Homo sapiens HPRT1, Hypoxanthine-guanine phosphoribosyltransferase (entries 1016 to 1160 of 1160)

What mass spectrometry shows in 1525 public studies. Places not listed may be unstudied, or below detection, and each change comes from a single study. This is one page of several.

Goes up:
  small extracellular vesicles from the supernatant of human iPSC-derived astrocytes; JC polyomavirus infection (day 28) vs mock infection: 3.3× (n=4)
  human K029A melanoma cells; chronic BRAF-inhibitor resistant vs parental, both DMSO-treated: 1.7× (n=3)
  lysosomes isolated by Lyso-IP from human K562 CRISPRi cells (total lysosomal extract); ATP6V1E1 knockdown vs non-targeting control: 1.5× (n=3)
  adjacent non-tumour kidney tissue from patients with chromophobe renal cell carcinoma; chromophobe renal cell carcinoma tumour vs adjacent healthy kidney tissue: 5.3× (n=10)
  kidney organoids differentiated from human induced pluripotent stem cells; day 34 vs day 22 of differentiation: 1.8× (n=3)
  human MCF7 breast cancer cells; tamoxifen-resistant (TAMR) vs parental, both serum-starved and unstimulated: 2× (n=3)
  human MCF7 breast cancer cells; tamoxifen-resistant (TAMR) cells with 4-hydroxytamoxifen vs parental cells in normal medium: 1.8× (n=3)
  human MDA-MB-231 breast cancer cells; Melbourne Medium vs conventional DMEM, both in 2D culture: 1.7× (n=4)
  human MDA-MB-231 breast cancer cells vs human MCF-10A breast epithelial cells; MDA-MB-231 triple-negative breast cancer cells vs non-tumorigenic MCF-10A cells: 2× (n=9)
  human MDA-MB-231 triple-negative breast cancer cells; radioresistant vs parental (radiosensitive): 1.5× (n=3)
  hSYN1::dTomato-positive cells FACS-sorted from telencephalic organoids grown from human H9 dual reporter stem cells; day 120 vs day 40 in hSYN1::dTomato+ neurons: 1.6× (n=3)
  human PC3 prostate cancer cells vs human RWPE-1 benign prostate epithelial cells; PC3 prostate cancer cells vs benign RWPE-1 cells, both in MEM: 1.9× (n=3)
  full-thickness skin biopsies from leg wounds of healthy older adults; 7 days after wounding vs 1 day after wounding: 1.4× (n=14)
  sonicate fluid from arthroplasty components removed at revision surgery from people; periprosthetic joint infection vs non-infectious arthroplasty failure: 1.8× (n=24)
  postoperative abdominal drain fluid from patients after pancreatic surgery; postoperative leakage vs no leakage, day 1 after surgery: 1.6× (n=14)
  postoperative abdominal drain fluid from patients after pancreatic surgery; postoperative leakage vs no leakage, day 3 after surgery: 1.7× (n=14)
  post-mortem middle temporal lobe grey matter from human donors; early-onset Alzheimer's disease vs age-matched cognitively unimpaired younger controls: 2.4× (n=11)
  human thymus tissue; type B3 thymoma vs type A thymoma: 2.2× (n=5)
  human TIG-3 diploid fibroblasts and derived cell lines; hTERT and SV40 T antigen immortalization vs parental cells: 2.2× (n=4)

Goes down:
  human 1BR3-hTERT immortalized fibroblasts; 6 Gy irradiation (48 h) vs untreated, in PBRM1 knockout cells: 1.3× (n=2)
  human A1847 ovarian cancer cells; dBET6-resistant vs parental: 1.9× (n=4)
  human A1847 ovarian cancer cells; thalidomide-degrader-resistant vs parental: 1.5× (n=4)
  human acute myeloid leukaemia cells; TGS1 knockdown vs control shRNA: 1.5× (n=3)
  human ASC/TERT1 adipose-derived mesenchymal stem cells carrying an empty vector; osteogenic induction for 14 days vs growth medium (day 0), mock control cells: 1.7× (n=3)
  human bone marrow-derived mesenchymal stromal cells expanded in culture; adipogenic differentiation (14 days) vs undifferentiated: 2.1× (n=5)
  human cultured cell line; CHIP knockout vs wild type, both with DMSO: 1.7× (n=3)
  human cultured cell line; CHIP knockout vs wild type, both treated with 17-AAG: 1.7× (n=3)
  conditioned medium of human H1299 leader subpopulation cells vs conditioned medium of human H1299 follower subpopulation cells; leader vs follower subpopulation: 1.9× (n=4)
  human neural stem cells differentiated in culture for 14 days vs human neural stem cells in culture; 14 days of differentiation (PBS) vs undifferentiated: 1.9× (n=3)
  human neocortex-derived neuroepithelial stem cell cultures; 30 days of differentiation vs undifferentiated stem cells: 4.5× (n=3)
  human neocortex-derived neuroepithelial stem cell cultures; 60 days of differentiation vs undifferentiated stem cells: 3.9× (n=3)
  human neocortex-derived neuroepithelial stem cell cultures; 90 days of differentiation vs undifferentiated stem cells: 3.3× (n=3)
  human neocortex-derived neuroepithelial stem cell cultures; 120 days of differentiation vs undifferentiated stem cells: 3× (n=2)
  embryoid bodies differentiated from human hi12 iPSCs vs human hi12 induced pluripotent stem cells; embryoid bodies vs iPSCs: 1.3× (n=3)
  embryoid bodies differentiated from human HS980 embryonic stem cells vs human HS980 embryonic stem cells; embryoid body differentiation vs undifferentiated stem cells: 1.5× (n=3)
  pan-cytokeratin-positive keratinocytes laser-microdissected from FFPE skin biopsies of people; toxic epidermal necrolysis vs healthy skin: 1.9× (n=5)
  human EW-22 Ewing sarcoma cells with doxycycline-inducible EWSR1-FLI1 shRNA; doxycycline-induced EWSR1-FLI1 knockdown vs untreated: 1.6× (n=3)
  culture medium of human HaCaT keratinocytes; V8 protease (24 h) vs vehicle control: 3.4× (n=5)
  human HEK293T cells; cPDS vs untreated: 1.7× (n=5)
  human induced pluripotent stem cells undergoing hepatogenic differentiation; day 12 of hepatogenic differentiation vs day 0 undifferentiated: 3.7× (n=4)
  human HFFF-TERT fibroblasts; MG132 (from 2 h after infection) vs no MG132, in vaccinia virus infection at 12 h: 1.6× (n=3)
  induced hepatocytes differentiated from human iPSCs in culture vs human induced pluripotent stem cells; induced hepatocytes vs iPSCs, both control: 3.6× (n=5)
  human iPSC-derived cells carrying doxycycline-inducible NGN2, cultured feeder-free; day 7 of neuronal induction vs undifferentiated iPSCs: 1.6× (n=3)
  human iPSC-derived cells carrying doxycycline-inducible NGN2, cultured feeder-free; day 14 of neuronal induction vs undifferentiated iPSCs: 1.7× (n=3)
  human induced pluripotent stem cells differentiated into keratinocytes in culture; day 17 of differentiation vs day 0: 1.8× (n=5)
  human KOLF2.1J iPSCs differentiated into neurons in culture; day 7 of neuronal differentiation vs undifferentiated iPSCs: 2.9× (n=5)
  human KOLF2.1J iPSCs differentiated into neurons in culture; day 10 of neuronal differentiation vs undifferentiated iPSCs: 3× (n=5)
  human KOLF2.1J iPSCs differentiated into neurons in culture; day 14 of neuronal differentiation vs undifferentiated iPSCs: 2.3× (n=5)
  human KOLF2.1J iPSCs differentiated into neurons in culture; day 21 of neuronal differentiation vs undifferentiated iPSCs: 1.9× (n=5)
  human NGN3-inducible iPSC-derived neurons (NGN3m line) differentiated in culture; day 5 vs day 0 of doxycycline-induced NGN3 differentiation: 2.9× (n=3)
  human NGN3-inducible iPSC-derived neurons (NGN3m line) differentiated in culture; day 5 vs day 3 of doxycycline-induced NGN3 differentiation: 2.5× (n=3)
  human Ff-I01 iPSCs differentiated into hepatocyte-like cells in 2D culture; day 4 of differentiation vs day 0 iPSCs: 2.3× (n=2)
  human Ff-I01 iPSCs differentiated into hepatocyte-like cells in 2D culture; day 7 of differentiation vs day 0 iPSCs: 8.2× (n=3)
  human Ff-I01 iPSCs differentiated into hepatocyte-like cells in 2D culture; day 9 of differentiation vs day 0 iPSCs: 7.9× (n=3)
  human Ff-I01 iPSCs differentiated into hepatocyte-like cells in 2D culture; day 11 of differentiation vs day 0 iPSCs: 12× (n=3); this study has 3 more such comparisons
  human K562 chronic myeloid leukemia cells and their imatinib-resistant derivative ImR; imatinib-resistant ImR vs parental K562, both drug-free: 1.6× (n=4)
  liver biopsies from adults; NASH vs healthy liver: 2.7× (n=4)
  human LNCaP prostate cancer cells vs human RWPE-1 benign prostate epithelial cells; LNCaP prostate cancer cells vs benign RWPE-1 cells, both in MEM: 2.5× (n=3)
  human LNCaP cells grown in charcoal-stripped serum medium; 10 nM R1881 vs ethanol vehicle: 1.7× (n=3)
  human LUHMES cells differentiated towards neurons in culture; day 15 of differentiation vs day 0, wild type: 2× (n=3)
  human LX2 hepatic stellate cells; A-83-01 vs no inhibitor, both with TGFb: 1.8× (n=3)
  single human MDA cells; fixed for 24 h (1) vs fresh: 1.7× (n=19)
  human MDA-MB-231 breast cancer cells; palbociclib (7 days) vs DMSO, in serum-containing medium: 1.6× (n=2)
  human MDA-MB-231 breast cancer cells; palbociclib (7 days) vs DMSO, serum-free medium for the last 24 h: 1.4× (n=3)
  human MHH-ES-1 Ewing sarcoma cells with doxycycline-inducible EWSR1-FLI1 shRNA; doxycycline-induced EWSR1-FLI1 knockdown vs untreated: 1.6× (n=3)
  monocyte-derived myeloid cells from healthy human blood donors; CAF-induced MDSC vs immature dendritic cells: 1.8× (n=3)
  chromatin-enriched fraction of human H9 naive pluripotent stem cells; DNMT3L knockout vs wild type: 1.8× (n=3)
  3D neural stem cell spheroids derived from human SBAD2 iPSCs by neural induction vs human SBAD2 induced pluripotent stem cells; day 21 neural stem cells vs day 0 iPSCs: 1.5× (n=5)
  human PaTu-8902 pancreatic cancer cells; 5 uM brequinar (24 h) vs DMSO: 1.5× (n=3)
  human PaTu-8902 pancreatic cancer cells; 500 nM brequinar (7 days) vs DMSO: 1.5× (n=3)
  human PaTu-8902 pancreatic cancer cells; 5 uM brequinar (7 days) vs DMSO: 1.5× (n=3)
  human PC-3 prostate cancer cells; long-term zinc treatment vs untreated: 1.5× (n=3)
  human ReNcell neural stem cells differentiated into neurons; day 3 vs day 0 of neuronal induction, 2D culture: 1.8× (n=2)
  human ReNcell neural stem cells differentiated into neurons; day 8 vs day 0 of neuronal induction, 2D culture: 3× (n=2)
  human ReNcell neural stem cells differentiated into neurons; day 18 vs day 0 of neuronal induction, 2D culture: 5.5× (n=2)
  human ReNcell neural stem cells differentiated into neurons; day 3 vs day 0 of neuronal induction, 3D culture: 1.7× (n=2); this study has 2 more such comparisons
  human SH-SY5Y neuroblastoma cells; retinoic acid (7 days) vs vehicle: 1.5× (n=3)
  human SKOV3-IP1 ovarian cancer cells; 500 nM decitabine vs untreated: 1.6× (n=3)
  PMA-differentiated human THP-1 macrophages vs human THP-1 cells; PMA-differentiated M0 macrophages vs undifferentiated THP-1 monocytes: 1.7× (n=3)
  human U251 glioblastoma cells under continuous temozolomide treatment; temozolomide for 6 days vs untreated: 2.1× (n=5)
  human U251 glioblastoma cells under continuous temozolomide treatment; temozolomide for 10 days vs untreated: 1.5× (n=5)
  human U-2 OS osteosarcoma cells; CPSF6 knockdown vs non-silencing control, both at 37 °C: 1.5× (n=4)
  human U-2 OS osteosarcoma cells; CPSF6 knockdown vs non-silencing control, both at 39 °C: 1.8× (n=4)
  culture supernatant of human U937 cells; TNF plus Smac mimetic plus IDN-6556 (7 h) vs untreated: 1.8× (n=4)
  culture supernatant of human U937 cells; IDN-6556 added to TNF plus Smac mimetic (7 h): 2× (n=4)

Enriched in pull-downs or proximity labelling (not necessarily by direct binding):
  streptavidin pull-downs of biotinylated nuclear proteins from human HCT116 cells; RBM42-APEX2 pull-down vs parental control without APEX2, both etoposide-treated: quantified only in RBM42-APEX2 etoposide (n=3)
  streptavidin pull-downs from human HCT116 cells; RPN11-tag pull-down vs untagged wild-type control, both crosslinked: 4× (n=2)
  streptavidin pull-downs from human HCT116 cells; RPN11-biotin pull-down vs untagged wild-type control, not crosslinked: 2.8× (n=2)
  Strep-Tactin pull-downs from human HEK293 Flp-In T-REx cells stably expressing Strep-HA tagged bait proteins; PP1alpha pull-down vs GFP alone: 4.3× (n=3)
  streptavidin pull-downs of miniTurbo proximity labelling in human Flp-In T-REx 293 cells; RIPK2-miniTurbo pull-down vs GFP-miniTurbo, both DMSO: 2.1× (n=3)
  acyl-biotin exchange streptavidin pull-downs from human HEK293 cells; hydroxylamine-treated (S-palmitoylated protein enrichment) vs no hydroxylamine control: 6.5× (n=4)
  lysosome immunoprecipitations from human 293T cells expressing tagged TMEM192; TMEM192-3xHA vs TMEM192-2xFLAG IP, in parental cells: 15× (n=4)
  lysosome immunoprecipitations from human 293T cells expressing tagged TMEM192; TMEM192-3xHA vs TMEM192-2xFLAG IP, in TECPR2 mutant cells: 7.4× (n=4)
  anti-FLAG pull-downs from human HEK293T cells transfected with FLAG-tagged YARS1 vs anti-FLAG pull-downs from human HEK293T cells transfected with FLAG tag only; FLAG-YARS1 pull-down vs FLAG tag alone: quantified only in FLAG-YARS1 (n=3)
  anti-HA pull-downs from human HEK293T cells; HA-NS1 (F103/M106, G184) pull-down vs untransfected control: 7.4× (n=4)
  anti-HA pull-downs from human HEK293T cells; full-length HA-NS1 (PR8, S103/I106, G184) pull-down vs untransfected control: 2.5× (n=4)
  anti-FLAG pull-downs from human HEK293T cells co-expressing Tri1 residues 1-128-Strep; FLAG-TRAF7 WD40 pull-down vs empty FLAG vector, with Tri1 1-128-Strep co-expressed: quantified only in WD40 bait, Tri1 1-128 (n=3)
  anti-HA pull-downs from human HEK293T AIFM1 knockout cells; AIFM1-HA pull-down vs mock: 17× (n=4)
  Strep-Tactin pull-downs from human HEK293T cells; AKAP2 pull-down vs empty vector pull-down: 2.2× (n=3)
  anti-FLAG pull-downs from human HEK293T cells; NUDT5 Y74F-3xFlag pull-down vs untagged control pull-down: 2.5× (n=3, technical repeats)
  streptavidin pull-downs of biotinylated proteins from human HEK293 T-REx cells expressing miniTurboID-V5; PRICKLE2 miniTurboID vs miniTurboID alone: 3.3× (n=5)
  lysates of interferon-treated, differentiated HBV-replicating HepG2H1.3 cells, pulled down with streptavidin beads; single-stranded DNA oligomer 035 pull-down vs beads only: quantified only in ssDNA 035 (n=4)
  KMT2A-rearranged B-cell precursor acute lymphoblastic leukemia patient-derived xenograft cells isolated from spleens of NSG mice; surface biotinylation pull-down vs non-biotinylated control: quantified only in Biotinylated (n=11)
  anti-Strep pull-downs from KSHV-infected human TREx-BCBL1-RTA cells expressing strep-tagged proteins; vIRF1 AAA mutant pull-down vs GFP pull-down: quantified only in vIRF1 AAA (n=2)
  BioID proximity-labelled proteins from human T-REx HEK293 cells; Env BioID vs negative control: 9.3× (n=4)
  BioID proximity-labelled proteins from human T-REx HEK293 cells; NS2A BioID vs negative control: 7.9× (n=3)
  BioID proximity-labelled proteins from human T-REx HEK293 cells; NS4B BioID vs negative control: 5.4× (n=4)
  anti-telomere-factor ChIP pull-downs of crosslinked chromatin from human U2OS cells; TRF2 ChIP vs IgG ChIP: quantified only in TRF2 ChIP (n=4)
  anti-TRF2 ChIP from crosslinked human U2OS cells vs anti-IgG ChIP from crosslinked human U2OS cells; TRF2 ChIP vs IgG ChIP: quantified only in TRF2 ChIP (n=4)
  streptavidin pull-downs of biotin-phenol-labeled proteins from human UW228 medulloblastoma cells expressing FRS2 fusions; FRS2-APEX2 pull-down vs FRS2-mNeonGreen no-APEX control, in serum-free medium: 3.9× (n=3)

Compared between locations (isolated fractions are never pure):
  Homo sapiens; embryonal carcinoma cells vs foreskin fibroblasts: 1.9× higher (n=3)
  Homo sapiens A549 cells; late vs early endosomes, infected without amphotericin B: 1.8× higher (n=3)
  extracellular vesicles isolated by density gradient from postmortem brain tissue of individuals with Alzheimer's disease; density fraction 4 (endo-lysosomal-enriched EVs) vs fraction 1 (plasma membrane-enriched EVs): 2.7× lower (n=8)
  extracellular vesicles isolated by density gradient from postmortem brain tissue of individuals with Alzheimer's disease; density fraction 7 (mitochondria-enriched EVs) vs fraction 4 (endo-lysosomal-enriched EVs): 2.1× lower (n=8)
  extracellular vesicles isolated by density gradient from postmortem brain tissue of individuals with Alzheimer's disease; density fraction 8 vs fraction 1: 3.5× lower (n=5)
  archival FFPE triple-negative breast cancer tissue, laser-microdissected cellular neighborhoods; immune-enriched vs tumor-enriched cellular neighborhood: 2.2× higher (n=4)
  Homo sapiens; cancer-associated fibroblasts vs cancer cell lines: 2.5× lower (n=3)
  Homo sapiens CD4+ T cells; nucleus vs cytosol, resting cells: 5.4× lower (n=3)
  Homo sapiens CD4+ T cells; membrane/organelle fraction vs cytosol, resting cells: 3.7× lower (n=3)
  cortical brain tissue of healthy adult humans; isolated cerebral vessels vs bulk cortical tissue: 9.2× lower (n=4)
  Homo sapiens cultured cells; nucleus vs cytoplasm in mock-infected cells: 4.9× lower (n=4)
  Homo sapiens; fibroblasts vs iPSCs: 1.3× higher (n=3)
  Homo sapiens; foreskin fibroblasts vs HS980 embryonic stem cells: 1.5× lower (n=3)
  Homo sapiens foreskin fibroblasts; nuclear vs cytoplasmic fraction, mock-infected: 4.3× lower (n=3)
  Homo sapiens HEK293F cells; nuclear fraction vs cytoplasmic fraction: 7.5× lower (n=4)
  Homo sapiens; HepG2 cells vs PH5CH hepatocytes: 2× lower (n=3)
  Homo sapiens; Huh-7 Lunet hepatoma cells vs HEK293 cells: 12× lower (n=4)
  Homo sapiens; hiPS cells vs HEK293 cells, both carrying inducible KRAB-dCas9: 6.7× lower (n=3)
  Homo sapiens; KURAMOCHI vs OVSAHO cells: 1.7× lower (n=6)
  Homo sapiens; KURAMOCHI vs CAOV3 cells: 2× lower (n=6)
  Homo sapiens; liver sinusoidal endothelial cells vs hepatocytes: 8.1× higher (n=3)
  extracellular vesicles from human MDA-MB-231 breast cancer cells; MoVes vs small EVs: 2.8× higher (n=3)
  Homo sapiens; monocytes vs CD8+ T cells: 2.4× higher (n=4)
  human neural stem cells; nucleus vs whole cell input: 3.5× lower (n=4)
  human neural stem cells; nucleus vs cytosol: 4.4× lower (n=4)
  Homo sapiens; PC3 vs 22RV1 cells, both vehicle controls in full medium: 1.5× lower (n=2)
  Homo sapiens prefrontal cortex; large EVs vs small EVs, both from non-demented controls: 4.7× higher (n=3, technical repeats)
  Homo sapiens; regulatory T cells vs conventional CD4+ T cells: 1.5× higher (n=3)
  Homo sapiens; RKO cells vs iPSCs: 2× higher (n=3)
  Homo sapiens; SCC-25 cells vs HSC-6 cells: 1.7× lower (n=3)
  human SW620 colorectal cancer cells; large extracellular vesicles vs cell lysate: 1.8× higher (n=3)
  Homo sapiens trophectoderm stem cells; extracellular vesicles vs whole cell lysate: 1.8× higher (n=6)
  Homo sapiens; visceral vs subcutaneous adipose tissue: 1.8× lower (n=32)

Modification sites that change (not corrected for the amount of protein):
  K213 acetylation (P00492): human HAP1 cells; HDAC3 knockout with catalytically inactive HDAC3 vs wild type: 1.3× lower (n=3)
  S171 phosphorylation (P00492): human BL-2 Burkitt lymphoma cells; 30 min anti-IgM stimulation vs unstimulated, both with DMSO solvent: 1.4× higher (n=2)